# CETN2 Centrin 2 in Equus caballus

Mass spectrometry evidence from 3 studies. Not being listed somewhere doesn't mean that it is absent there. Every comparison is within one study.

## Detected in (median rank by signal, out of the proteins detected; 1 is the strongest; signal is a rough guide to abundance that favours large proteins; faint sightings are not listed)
myofibroblasts  #1600 of 3200 (1 study)
superficial digital flexor tendon  #2300 of 4600 (1 study)
deep digital flexor tendon  #2500 of 3900 (1 study)
common digital extensor tendon  #2600 of 3800 (1 study)
left atrium  #3000 of 4500 (1 study)